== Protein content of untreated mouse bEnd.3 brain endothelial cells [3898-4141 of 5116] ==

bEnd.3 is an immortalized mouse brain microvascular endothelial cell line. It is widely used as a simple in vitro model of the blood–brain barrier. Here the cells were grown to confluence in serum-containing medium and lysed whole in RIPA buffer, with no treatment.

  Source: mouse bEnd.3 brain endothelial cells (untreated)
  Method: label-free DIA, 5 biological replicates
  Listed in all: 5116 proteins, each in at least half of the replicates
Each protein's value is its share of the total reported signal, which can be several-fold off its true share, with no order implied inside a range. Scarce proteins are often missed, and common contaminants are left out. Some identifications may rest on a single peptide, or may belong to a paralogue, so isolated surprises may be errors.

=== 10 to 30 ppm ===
Aagab; Abhd11; Abhd17a; Abhd5; Acbd5; Acbd6; Adam17; Adamts4; Adar; Add2; Adnp; Agap3; Agfg2; Aifm2; Akap1; Akap10; Alas1; Aldh3b1; Alg9; Ankzf1; Appl1; Arfgap3; Arfrp1; Armh3; Ascc1; Atpaf1; Aurka; Aven.
Babam1; Bcat1; Bcl10; Bicd2; Bloc1s2; Bloc1s5; Bmp2k; Bod1l; Brd4; Bsdc1; Capn5; Carnmt1; Ccdc88c; Ccdc9; Cd99l2; Cdc123; Cdk2ap1; Cep170b; Cers4; Chchd1; Chm; Ciao2a; Clp1; Commd1; Commd4; Commd6; Coq3; Crebbp.
Crlf2; Crnkl1; Ctdnep1; Ctdp1; Ctif; Ctsl; Cuedc2; Ddx27; Dgkz; Dhrs13; Dnajb2; Dnajc11; Dock5; Dolpp1; Ecscr; Ergic2; Fads2; Fam50a; Farp1; Fat4; Fbp2; Fbxo21; Fhl2; Fnbp4; Fndc3a; Frmd6; Fuca2; Fxn.
Fxyd5; Gbe1; Ggcx; Gins1; Gla; Gnpnat1; Gtf3c1; Gtf3c4; Gtpbp10; H2-K1; Hars2; Hdac3; Hexim1; Hgsnat; Hif1an; Hsdl1; Hyi; Ifi204; Igfbp4; Il3ra; Ints5; Ints7; Itga1; Kdm3b; Kiaa1671; Kif1b; Kif22; Krit1.
L2hgdh; Lage3; Ldlr; Lias; Lmcd1; Lmf1; Lpgat1; Lrba; Ly75; Lyst; Mad1l1; Mcmbp; Mdc1; Mecr; Met; Mical1; Mkrn2; Mnat1; Morf4l1; Mpv17; Mrpl2; Mrpl55; Mrps10; Mrps33; Mrrf; Mt-Cyb; Mtmr3; Mtmr9.
Myo9b; Naa35; Ncbp2; Nedd4l; Nfic; Npc1; Npnt; Nrf1; Nudt18; Odr4; Olfm2; Otud7b; P3h2; Pafah2; Pak4; Pan3; Pdcd2; Peak1; Pgm3; Phaf1; Pick1; Pola2; Pole3; Polr2a; Ppcdc; Ppie; Ppp1r8; Prkcd.
Psmg3; UPF0488 protein C8orf33 homolog (Q3U6N9); UPF0415 protein C7orf25 homolog (Q91WD4); Qrsl1; Rab24; Rabep1; Rabepk; Ralgapa1; Ramp2; Rbm26; Rbm28; Rbm33; Rgs3; Rhot2; Rilpl1; Rmdn1; Rnf14; Rufy2; Samd4b; Sap30bp; Sbf1; Sbno1; Scd2; Scrn3; Scyl3; Selenom; Sema4c; Sh3bgrl2.
Sik2; Sin3b; Slc14a1; Slc29a1; Slc30a6; Slfn9; Smap; Smg8; Smim12; Smpdl3a; Snx4; Spart; Sppl2a; Srpk1; Stap2; Stat5b; Suox; Surf6; Svil; Tab1; Tbc1d5; Tbk1; Tbl2; Tex2; Tmem147; Tmem63a; Tpst2; Trim26.
Ttc38; Ttc5; Ube2g2; Ubp1; Uqcc2; Usp34; Vma12; Vps4a; Wdr4; Wdr45b; Wls; Wwtr1; Xiap; Xpnpep3; Xrcc1; Xrcc5; Xxylt1; Zbtb8os; Zdhhc17; Zyg11b.